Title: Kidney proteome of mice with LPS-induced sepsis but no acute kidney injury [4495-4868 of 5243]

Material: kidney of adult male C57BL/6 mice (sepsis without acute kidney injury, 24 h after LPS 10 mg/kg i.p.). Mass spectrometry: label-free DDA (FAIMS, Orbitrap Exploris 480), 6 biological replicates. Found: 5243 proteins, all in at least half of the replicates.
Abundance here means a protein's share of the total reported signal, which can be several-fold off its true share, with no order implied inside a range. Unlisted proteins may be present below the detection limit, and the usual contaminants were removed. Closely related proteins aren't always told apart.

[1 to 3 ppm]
symbol	accession	protein name
Aaas	P58742	Aladin
Abca9	Q8K449	ATP-binding cassette sub-family A member 9
Abcd1	P48410	ATP-binding cassette sub-family D member 1
Abi2	P62484	Abl interactor 2
Acp5	Q05117	Tartrate-resistant acid phosphatase type 5
Adap2	Q8R2V5	Arf-GAP with dual PH domain-containing protein 2
Adgrl2	Q8JZZ7	Adhesion G protein-coupled receptor L2
Agap1	Q8BXK8	Arf-GAP with GTPase, ANK repeat and PH domain-containing protein 1
Agpat2	Q8K3K7	1-acyl-sn-glycerol-3-phosphate acyltransferase beta
Akap8l	Q9R0L7	A-kinase anchor protein 8-like
Aldh18a1	Q9Z110	Delta-1-pyrroline-5-carboxylate synthase
Alg10b	Q3UGP8	Dol-P-Glc:Glc(2)Man(9)GlcNAc(2)-PP-Dol alpha-1,2-glucosyltransferase
Alkbh5	Q3TSG4	RNA demethylase ALKBH5
Anapc1	P53995	Anaphase-promoting complex subunit 1
Anp32b	Q9EST5	Acidic leucine-rich nuclear phosphoprotein 32 family member B
Aplp2	Q06335	Amyloid beta precursor like protein 2
Arg2	O08691	Arginase-2, mitochondrial
Armt1	A6H630	Damage-control phosphatase ARMT1
Asap1	Q9QWY8	Arf-GAP with SH3 domain, ANK repeat and PH domain-containing protein 1
Atraid	Q6PGD0	All-trans retinoic acid-induced differentiation factor
B4gat1	Q8BWP8	Beta-1,4-glucuronyltransferase 1
Bcap29	Q61334	B-cell receptor-associated protein 29
Bloc1s3	Q5U5M8	Biogenesis of lysosome-related organelles complex 1 subunit 3
Borcs5	Q9D920	BLOC-1-related complex subunit 5
Brap	Q99MP8	BRCA1-associated protein
Brd4	Q9ESU6	Bromodomain-containing protein 4
C1ra	Q8CG16	Complement C1r-A subcomponent
Calhm6	Q8C9E8	Calcium homeostasis modulator protein 6
Cant1	Q8VCF1	Soluble calcium-activated nucleotidase 1
Carm1	Q9WVG6	Histone-arginine methyltransferase CARM1
Caskin2	Q8VHK1	Caskin-2
Casp7	P97864	Caspase-7
Ccdc186	Q8C9S4	Coiled-coil domain-containing protein 186
Ccdc91	Q9D8L5	Coiled-coil domain-containing protein 91
Cd2bp2	Q9CWK3	CD2 antigen cytoplasmic tail-binding protein 2
Cdk4	P30285	Cyclin-dependent kinase 4
Cdk5rap2	Q8K389	CDK5 regulatory subunit-associated protein 2
Ceacam2	Q925P2	Cell adhesion molecule CEACAM2
Cebpzos	Q8BTE5	Protein CEBPZOS
Clcn3	P51791	H(+)/Cl(-) exchange transporter 3
Cldn16	Q925N4	Claudin-16
Cmip	Q9D486	C-Maf-inducing protein
Cmtm6	Q9CZ69	CKLF-like MARVEL transmembrane domain-containing protein 6
Cnot10	Q8BH15	CCR4-NOT transcription complex subunit 10
Cnot11	Q9CWN7	CCR4-NOT transcription complex subunit 11
Cnot2	Q8C5L3	CCR4-NOT transcription complex subunit 2
Cnot3	Q8K0V4	CCR4-NOT transcription complex subunit 3
Cnot9	Q9JKY0	CCR4-NOT transcription complex subunit 9
Cog1	Q9Z160	Conserved oligomeric Golgi complex subunit 1
Cox19	Q8K0C8	Cytochrome c oxidase assembly protein COX19
Crlf3	Q9Z2L7	Cytokine receptor-like factor 3
Crtap	Q9CYD3	Cartilage-associated protein
Csnk1d	Q9DC28	Casein kinase I isoform delta
Ctdp1	Q7TSG2	RNA polymerase II subunit A C-terminal domain phosphatase
Ctnnal1	O88327	Alpha-catulin
Ctr9	Q62018	RNA polymerase-associated protein CTR9 homolog
Cwf19l1	Q8CI33	CWF19-like protein 1
D3Ertd751e	Q8BGN2	UPF0462 protein C4orf33 homolog
Dennd5b	A2RSQ0	DENN domain-containing protein 5B
Dhrs13	Q5SS80	Dehydrogenase/reductase SDR family member 13
Dlg3	P70175	Disks large homolog 3
Dnlz	Q9D113	DNL-type zinc finger protein
Dpp8	Q80YA7	Dipeptidyl peptidase 8
Dram2	Q9CR48	DNA damage-regulated autophagy modulator protein 2
Dynlt1	P51807	Dynein light chain Tctex-type 1
Ebna1bp2	Q9D903	Probable rRNA-processing protein EBP2
Eef1akmt1	Q9CY45	EEF1A lysine methyltransferase 1
Efemp2	Q9WVJ9	EGF-containing fibulin-like extracellular matrix protein 2
Eif4e3	Q9DBB5	Eukaryotic translation initiation factor 4E type 3
Elp4	Q9ER73	Elongator complex protein 4
Emc9	Q9DB76	ER membrane protein complex subunit 9
Emg1	O35130	Ribosomal RNA small subunit methyltransferase NEP1
Enpp2	Q9R1E6	Autotaxin
Eral1	Q9CZU4	GTPase Era, mitochondrial
Erbb2	P70424	Receptor tyrosine-protein kinase erbB-2
Erf	P70459	ETS domain-containing transcription factor ERF
Esrra	O08580	Steroid hormone receptor ERR1
Exoc6b	A6H5Z3	Exocyst complex component 6B
Exog	Q8C163	Nuclease EXOG, mitochondrial
Exosc10	P56960	Exosome complex component 10
Exosc7	Q9D0M0	Exosome complex exonuclease RRP42
Exosc9	Q9JHI7	Exosome complex component RRP45
F13b	Q07968	Coagulation factor XIII B chain
F8a1	Q00558	40-kDa huntingtin-associated protein
Fads2	Q9Z0R9	Acyl-CoA 6-desaturase
Fads3	Q9JJE7	Fatty acid desaturase 3
Fam50a	Q9WV03	Protein FAM50A
Fas	P25446	Tumor necrosis factor receptor superfamily member 6
Fbxo38	Q8BMI0	F-box only protein 38
Fgd4	Q91ZT5	FYVE, RhoGEF and PH domain-containing protein 4
Fgl2	P12804	Fibroleukin
Fkbp10	Q61576	Peptidyl-prolyl cis-trans isomerase FKBP10
Fmnl3	Q6ZPF4	Formin-like protein 3
Fntb	Q8K2I1	Protein farnesyltransferase subunit beta
Gabpa	Q00422	GA-binding protein alpha chain
Gba1	P17439	Lysosomal acid glucosylceramidase
Gid8	Q9D7M1	Glucose-induced degradation protein 8 homolog
Gigyf2	Q6Y7W8	GRB10-interacting GYF protein 2
Glipr2	Q9CYL5	Golgi-associated plant pathogenesis-related protein 1
Gng11	P61953	Guanine nucleotide-binding protein G(I)/G(S)/G(O) subunit gamma-11
Golph3l	Q8R088	Golgi phosphoprotein 3-like
Golt1b	Q9CR60	Vesicle transport protein GOT1B
Gpat3	Q8C0N2	Glycerol-3-phosphate acyltransferase 3
Gpx6	Q91WR8	Glutathione peroxidase 6
Grtp1	Q9D3N8	Growth hormone-regulated TBC protein 1
Gsdme	Q9Z2D3	Gasdermin-E
Gtf2f1	Q3THK3	General transcription factor IIF subunit 1
Gtf3c2	Q8BL74	General transcription factor 3C polypeptide 2
Gtpbp4	Q99ME9	GTP-binding protein 4
Gucy1a1	Q9ERL9	Guanylate cyclase soluble subunit alpha-1
Gys2	Q8VCB3	Glycogen [starch] synthase, liver
Helb	Q6NVF4	DNA helicase B
Homer1	Q9Z2Y3	Homer protein homolog 1
Htra1	Q9R118	Serine protease HTRA1
Hypk	Q9CR41	Huntingtin-interacting protein K
Igfbp2	P47877	Insulin-like growth factor-binding protein 2
Iglc2	P01844	Ig lambda-2 chain C region
Ikbkg	O88522	NF-kappa-B essential modulator
Impact	O55091	Protein IMPACT
Inpp5k	Q8C5L6	Inositol polyphosphate 5-phosphatase K
Ints7	Q7TQK1	Integrator complex subunit 7
Ints9	Q8K114	Integrator complex subunit 9
Ireb2	Q811J3	Iron-responsive element-binding protein 2
Irf2bp1	Q8R3Y8	Interferon regulatory factor 2-binding protein 1
Irf2bp2	E9Q1P8	Interferon regulatory factor 2-binding protein 2
Irf6	P97431	Interferon regulatory factor 6
Irgq	Q8VIM9	Immunity-related GTPase family Q protein
Isy1	Q69ZQ2	Pre-mRNA-splicing factor ISY1 homolog
Itch	Q8C863	E3 ubiquitin-protein ligase Itchy
Itfg1	Q99KW9	T-cell immunomodulatory protein
Itfg2	Q91WI7	KICSTOR complex protein ITFG2
Itgb2	P11835	Integrin beta-2
Kank4	Q6P9J5	KN motif and ankyrin repeat domain-containing protein 4
Kcmf1	Q80UY2	E3 ubiquitin-protein ligase KCMF1
Kcnj1	O88335	ATP-sensitive inward rectifier potassium channel 1
Kdf1	A2A9F4	Keratinocyte differentiation factor 1
Kiaa0319l	Q8K135	Dyslexia-associated protein KIAA0319-like protein
Kif3a	P28741	Kinesin-like protein KIF3A
Kif5c	P28738	Kinesin heavy chain isoform 5C
Kifbp	Q6ZPU9	KIF-binding protein
Kifc3	O35231	Kinesin-like protein KIFC3
Lage3	Q9CR70	EKC/KEOPS complex subunit Lage3
Las1l	A2BE28	Ribosomal biogenesis protein LAS1L
Ldlrap1	Q8C142	Low density lipoprotein receptor adapter protein 1
Lemd2	Q6DVA0	LEM domain-containing protein 2
Leo1	Q5XJE5	RNA polymerase-associated protein LEO1
Lgr4	A2ARI4	Leucine-rich repeat-containing G-protein coupled receptor 4
Lipt1	Q8VCM4	Lipoyl amidotransferase LIPT1, mitochondrial
Lsm14b	Q8CGC4	Protein LSM14 homolog B
Lss	Q8BLN5	Lanosterol synthase
Ltn1	Q6A009	E3 ubiquitin-protein ligase listerin
Lyz1	P17897	Lysozyme C-1
Maff	O54791	Transcription factor MafF
Magi2	Q9WVQ1	Membrane-associated guanylate kinase, WW and PDZ domain-containing protein 2
Map4k5	Q8BPM2	Mitogen-activated protein kinase kinase kinase kinase 5
Marcksl1	P28667	MARCKS-related protein
Mbl2	P41317	Mannose-binding protein C
Mcrip1	Q3UGS4	Mapk-regulated corepressor-interacting protein 1
Mertk	Q60805	Tyrosine-protein kinase Mer
Mfsd4a	Q6PDC8	Major facilitator superfamily domain-containing protein 4A
Mief1	Q8BGV8	Mitochondrial dynamics protein MID51
Miga2	Q8BK03	Mitoguardin 2
Mlxipl	Q99MZ3	Carbohydrate-responsive element-binding protein
Mras	O08989	Ras-related protein M-Ras
Mrfap1	Q9CQL7	MORF4 family-associated protein 1
Mrm2	Q9CPY0	rRNA methyltransferase 2, mitochondrial
Mrm3	Q5ND52	rRNA methyltransferase 3, mitochondrial
Mrpl2	Q9D773	Large ribosomal subunit protein uL2m
Mrto4	Q9D0I8	mRNA turnover protein 4 homolog
Mtfmt	Q9D799	Methionyl-tRNA formyltransferase, mitochondrial
Mtfr1	Q99MB2	Mitochondrial fission regulator 1
Mthfd1l	Q3V3R1	Monofunctional C1-tetrahydrofolate synthase, mitochondrial
Mtmr6	Q8VE11	Phosphatidylinositol-3,5-bisphosphate 3-phosphatase MTMR6
Mtrfr	Q80VP5	Mitochondrial translation release factor in rescue
Mturn	Q8CGA4	Maturin
Mtus1	Q5HZI1	Microtubule-associated tumor suppressor 1 homolog
Mul1	Q8VCM5	Mitochondrial ubiquitin ligase activator of NFKB 1
Myo10	F8VQB6	Unconventional myosin-X
Myo1f	P70248	Unconventional myosin-If
Naa35	Q6PHQ8	N-alpha-acetyltransferase 35, NatC auxiliary subunit
Nabp2	Q8R2Y9	SOSS complex subunit B1
Nacc1	Q7TSZ8	Nucleus accumbens-associated protein 1
Nadk	P58058	NAD kinase
Nck2	O55033	Cytoplasmic protein NCK2
Nde1	Q9CZA6	Nuclear distribution protein nudE homolog 1
Nfic	P70255	Nuclear factor 1 C-type
Nherf4	Q99MJ6	Na(+)/H(+) exchange regulatory cofactor NHE-RF4
Nob1	Q8BW10	RNA-binding protein NOB1
Nos3	P70313	Nitric oxide synthase 3
Nosip	Q9D6T0	Nitric oxide synthase-interacting protein
Nphs1	Q9QZS7	Nephrin
Nufip2	Q5F2E7	FMR1-interacting protein NUFIP2
Nup188	Q6ZQH8	Nucleoporin NUP188
Nup37	Q9CWU9	Nucleoporin Nup37
Obp1b	A2AEP0	Odorant-binding protein 1b
Olfml3	Q8BK62	Olfactomedin-like protein 3
Ovca2	Q9D7E3	Esterase OVCA2
P01630	P01630	Ig kappa chain V-II region 7S34.1
P2rx4	Q9JJX6	P2X purinoceptor 4
P3h1	Q3V1T4	Prolyl 3-hydroxylase 1
Pacc1	Q9D771	Proton-activated chloride channel
Parp14	Q2EMV9	Protein mono-ADP-ribosyltransferase PARP14
Parp4	E9PYK3	Protein mono-ADP-ribosyltransferase PARP4
Pax8	Q00288	Paired box protein Pax-8
Pbxip1	Q3TVI8	Pre-B-cell leukemia transcription factor-interacting protein 1
Pcif1	P59114	mRNA (2'-O-methyladenosine-N(6)-)-methyltransferase
Pcmtd1	P59913	Protein-L-isoaspartate O-methyltransferase domain-containing protein 1
Pcnt	P48725	Pericentrin
Pcyox1l	Q8C7K6	Prenylcysteine oxidase 1-like
Pde2a	Q922S4	cGMP-dependent 3',5'-cyclic phosphodiesterase
Pde4dip	Q80YT7	Myomegalin
Pdlim3	O70209	PDZ and LIM domain protein 3
Pdlim4	P70271	PDZ and LIM domain protein 4
Pdzd8	B9EJ80	PDZ domain-containing protein 8
Pex7	P97865	Peroxisomal targeting signal 2 receptor
Pfkfb2	P70265	6-phosphofructo-2-kinase/fructose-2,6-bisphosphatase 2
Pgam5	Q8BX10	Serine/threonine-protein phosphatase PGAM5, mitochondrial
Pgm5	Q8BZF8	Phosphoglucomutase-like protein 5
Pgs1	Q8BHF7	CDP-diacylglycerol--glycerol-3-phosphate 3-phosphatidyltransferase, mitochondrial
Phf6	Q9D4J7	PHD finger protein 6
Pigo	Q9JJI6	GPI ethanolamine phosphate transferase 3, catalytic subunit
Pik3ca	P42337	Phosphatidylinositol 4,5-bisphosphate 3-kinase catalytic subunit alpha isoform
Plbd1	Q8VCI0	Phospholipase B-like 1
Pld4	Q8BG07	5'-3' exonuclease PLD4
Plekhb2	Q9QZC7	Pleckstrin homology domain-containing family B member 2
Plekhf1	Q3TB82	Pleckstrin homology domain-containing family F member 1
Plekho2	Q8K124	Pleckstrin homology domain-containing family O member 2
Plod1	Q9R0E2	Procollagen-lysine,2-oxoglutarate 5-dioxygenase 1
Poglut2	Q9JHP7	Protein O-glucosyltransferase 2
Polr1c	P52432	DNA-directed RNA polymerases I and III subunit RPAC1
Polr2c	P97760	DNA-directed RNA polymerase II subunit RPB3
Polr2j	O08740	DNA-directed RNA polymerase II subunit RPB11
Polr2l	P62876	DNA-directed RNA polymerases I, II, and III subunit RPABC5
Ppfia3	P60469	Liprin-alpha-3
Ppp1r14a	Q91VC7	Protein phosphatase 1 regulatory subunit 14A
Ppp1r18	Q8BQ30	Phostensin
Ppp1r2	Q9DCL8	Protein phosphatase inhibitor 2
Ppp2r1b	Q7TNP2	Serine/threonine-protein phosphatase 2A 65 kDa regulatory subunit A beta isoform
Prkd2	Q8BZ03	Serine/threonine-protein kinase D2
Psen1	P49769	Presenilin-1
Ptbp2	Q91Z31	Polypyrimidine tract-binding protein 2
Ptdss2	Q9Z1X2	Phosphatidylserine synthase 2
Ptgfrn	Q9WV91	Prostaglandin F2 receptor negative regulator
Ptprg	Q05909	Receptor-type tyrosine-protein phosphatase gamma
Pum2	Q80U58	Pumilio homolog 2
Pus10	Q9D3U0	tRNA pseudouridine synthase Pus10
Pwp1	Q99LL5	Periodic tryptophan protein 1 homolog
Rab20	P35295	Ras-related protein Rab-20
Rab25	Q9WTL2	Ras-related protein Rab-25
Rab3d	P35276	Ras-related protein Rab-3D
Rabep1	O35551	Rab GTPase-binding effector protein 1
Rap2c	Q8BU31	Ras-related protein Rap-2c
Rbck1	Q9WUB0	RanBP-type and C3HC4-type zinc finger-containing protein 1
Rbm7	Q9CQT2	RNA-binding protein 7
Rbsn	Q80Y56	Rabenosyn-5
Rcor1	Q8CFE3	REST corepressor 1
Rgl1	Q60695	Ral guanine nucleotide dissociation stimulator-like 1
Rhbdf1	Q6PIX5	Inactive rhomboid protein 1
Ric8a	Q3TIR3	Chaperone Ric-8A
Riox1	Q9JJF3	Ribosomal oxygenase 1
Riox2	Q8CD15	Ribosomal oxygenase 2
Rmnd5a	Q80YQ8	E3 ubiquitin-protein ligase RMND5A
Rnf11	Q9QYK7	RING finger protein 11
Rnf2	Q9CQJ4	E3 ubiquitin-protein ligase RING2
Rpa3	Q9CQ71	Replication protein A 14 kDa subunit
Rpl18	P35980	Large ribosomal subunit protein eL18
Rpp30	O88796	Ribonuclease P protein subunit p30
Samd4b	Q80XS6	Protein Smaug homolog 2
Sbf2	E9PXF8	Myotubularin-related protein 13
Scd1	P13516	Acyl-CoA desaturase 1
Sema7a	Q9QUR8	Semaphorin-7A
Serpina10	Q8R121	Protein Z-dependent protease inhibitor
Serpina3c	P29621	Serine protease inhibitor A3C
Sgpp1	Q9JI99	Sphingosine-1-phosphate phosphatase 1
Sh3bp1	P55194	SH3 domain-binding protein 1
Shroom4	Q1W617	Protein Shroom4
Sidt2	Q8CIF6	SID1 transmembrane family member 2
Slain2	Q8CI08	SLAIN motif-containing protein 2
Slc12a4	Q9JIS8	Solute carrier family 12 member 4
Slc16a10	Q3U9N9	Monocarboxylate transporter 10
Slc16a12	Q8BGC3	Monocarboxylate transporter 12
Slc17a5	Q8BN82	Sialin
Slc25a30	Q9CR58	Kidney mitochondrial carrier protein 1
Slc2a4	P14142	Solute carrier family 2, facilitated glucose transporter member 4
Slc35b3	Q922Q5	Adenosine 3'-phospho 5'-phosphosulfate transporter 2
Smad4	P97471	Mothers against decapentaplegic homolog 4
Smap	Q9R0P4	Small acidic protein
Smarcc1	P97496	SWI/SNF complex subunit SMARCC1
Smarcd2	Q99JR8	SWI/SNF-related matrix-associated actin-dependent regulator of chromatin subfamily D member 2
Smchd1	Q6P5D8	Structural maintenance of chromosomes flexible hinge domain-containing protein 1
Smpd4	Q6ZPR5	Sphingomyelin phosphodiesterase 4
Smyd5	Q3TYX3	Protein-lysine N-trimethyltransferase SMYD5
Snx15	Q91WE1	Sorting nexin-15
Snx24	Q9CRB0	Sorting nexin-24
Snx30	Q8CE50	Sorting nexin-30
Snx33	Q4VAA7	Sorting nexin-33
Sp1	O89090	Transcription factor Sp1
Srpk1	O70551	SRSF protein kinase 1
Steap4	Q923B6	Metalloreductase STEAP4
Stk25	Q9Z2W1	Serine/threonine-protein kinase 25
Stk4	Q9JI11	Serine/threonine-protein kinase 4
Ston1	Q8CDJ8	Stonin-1
Strbp	Q91WM1	Spermatid perinuclear RNA-binding protein
Stxbp6	Q8R3T5	Syntaxin-binding protein 6
Svip	Q3UZP4	Small VCP/p97-interacting protein
Tab1	Q8CF89	TGF-beta-activated kinase 1 and MAP3K7-binding protein 1
Tanc1	Q0VGY8	Protein TANC1
Tanc2	A2A690	Protein TANC2
Taok2	Q6ZQ29	Serine/threonine-protein kinase TAO2
Tapbpl	Q8VD31	Tapasin-related protein
Tbc1d23	Q8K0F1	TBC1 domain family member 23
Tbc1d5	Q80XQ2	TBC1 domain family member 5
Tcf25	Q8R3L2	Ribosome quality control complex subunit TCF25
Tcof1	O08784	Treacle protein
Tdrd3	Q91W18	Tudor domain-containing protein 3
Tecpr1	Q80VP0	Tectonin beta-propeller repeat-containing protein 1
Tefm	Q5SSK3	Transcription elongation factor, mitochondrial
Tesc	Q9JKL5	Calcineurin B homologous protein 3
Tfcp2l1	Q3UNW5	Transcription factor CP2-like protein 1
Them6	Q80ZW2	Protein THEM6
Thoc6	Q5U4D9	THO complex subunit 6 homolog
Tmem209	Q8BRG8	Transmembrane protein 209
Tmem259	Q8CIV2	Membralin
Tmem63b	Q3TWI9	Mechanosensitive cation channel TMEM63B
Tmem87a	Q8BXN9	Transmembrane protein 87A
Tmem87b	Q8BKU8	Transmembrane protein 87B
Tmtc3	Q8BRH0	Protein O-mannosyl-transferase TMTC3
Tnc	Q80YX1	Tenascin
Tnpo2	Q99LG2	Transportin-2
Tp53bp2	Q8CG79	Apoptosis-stimulating of p53 protein 2
Tppp3	Q9CRB6	Tubulin polymerization-promoting protein family member 3
Tprg1l	Q9DBS2	Tumor protein p63-regulated gene 1-like protein
Tprn	A2AI08	Taperin
Tradd	Q3U0V2	Tumor necrosis factor receptor type 1-associated DEATH domain protein
Trappc9	Q3U0M1	Trafficking protein particle complex subunit 9
Trim3	Q9R1R2	Tripartite motif-containing protein 3
Trmt1	Q3TX08	tRNA (guanine(26)-N(2))-dimethyltransferase
Trmt5	Q9D0C4	tRNA (guanine(37)-N(1))-methyltransferase
Trmt61a	Q80XC2	tRNA (adenine(58)-N(1))-methyltransferase catalytic subunit TRMT61A
Trp53i11	Q4QQM4	Tumor protein p53-inducible protein 11
Tsc2	Q61037	Tuberin
Ttc7b	E9Q6P5	Tetratricopeptide repeat protein 7B
Tubb6	Q922F4	Tubulin beta-6 chain
Txnip	Q8BG60	Thioredoxin-interacting protein
Ube2a	Q9Z255	Ubiquitin-conjugating enzyme E2 A
Ube2e1	P52482	Ubiquitin-conjugating enzyme E2 E1
Ube2h	P62257	Ubiquitin-conjugating enzyme E2 H
Ube2j1	Q9JJZ4	Ubiquitin-conjugating enzyme E2 J1
Ube2o	Q6ZPJ3	(E3-independent) E2 ubiquitin-conjugating enzyme UBE2O
Ube2v2	Q9D2M8	Ubiquitin-conjugating enzyme E2 variant 2
Ubr2	Q6WKZ8	E3 ubiquitin-protein ligase UBR2
Ubr5	Q80TP3	E3 ubiquitin-protein ligase UBR5
Uqcc6	Q8BTC1	Ubiquinol-cytochrome c reductase complex assembly factor 6
Urm1	Q9D2P4	Ubiquitin-related modifier 1
Use1	Q9CQ56	Vesicle transport protein USE1
Utp4	Q8R2N2	U3 small nucleolar RNA-associated protein 4 homolog
Uxs1	Q91XL3	UDP-glucuronic acid decarboxylase 1
Vps41	Q5KU39	Vacuolar protein sorting-associated protein 41 homolog
Vti1a	O89116	Vesicle transport through interaction with t-SNAREs homolog 1A
Wwc2	Q6NXJ0	Protein WWC2
Xaf1	Q5NBU8	XIAP-associated factor 1
Xpo4	Q9ESJ0	Exportin-4
Yipf3	Q3UDR8	Protein YIPF3
Zbtb7a	O88939	Zinc finger and BTB domain-containing protein 7A
Zc3h11a	Q6NZF1	Zinc finger CCCH domain-containing protein 11A
Zc3h4	Q6ZPZ3	Zinc finger CCCH domain-containing protein 4
Zc3hc1	Q80YV2	Zinc finger C3HC-type protein 1
Zfand1	Q8BFR6	AN1-type zinc finger protein 1
Zfand6	Q9DCH6	AN1-type zinc finger protein 6
Zfyve16	Q80U44	Zinc finger FYVE domain-containing protein 16
Zhx2	Q8C0C0	Zinc fingers and homeoboxes protein 2
Znf330	Q922H9	Zinc finger protein 330
Znf622	Q91VY9	Cytoplasmic 60S subunit biogenesis factor ZNF622
Zng1	Q8VEH6	Zinc-regulated GTPase metalloprotein activator 1